**Pseudomonas putida Methylcrotonyl-CoA carboxylase biotin-containing subunit alpha (mccA)**

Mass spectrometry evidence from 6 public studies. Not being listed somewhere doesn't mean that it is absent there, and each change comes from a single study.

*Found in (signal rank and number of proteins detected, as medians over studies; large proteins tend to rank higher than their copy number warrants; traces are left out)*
* cultured cells	#680 of 2400 (6 studies, 400 to 1100)

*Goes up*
* acetate vs glucose as sole carbon source — rhamnolipid-producing Pseudomonas putida JAG1 (KT2440 derivative) cells grown in M9 mineral medium — 1.6-fold (n=5)

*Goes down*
* L-malate added to D-alanine vs D-alanine alone — engineered Pseudomonas putida KT2440 strain grown in M9 minimal medium — 1.7-fold (n=3)
* 0.5 uM PQQ vs DMSO, start-phase culture — Pseudomonas putida KT2440 cells — 2.3-fold (n=4)
* 50 uM PQQ vs DMSO, start-phase culture — Pseudomonas putida KT2440 cells — 2.3-fold (n=4)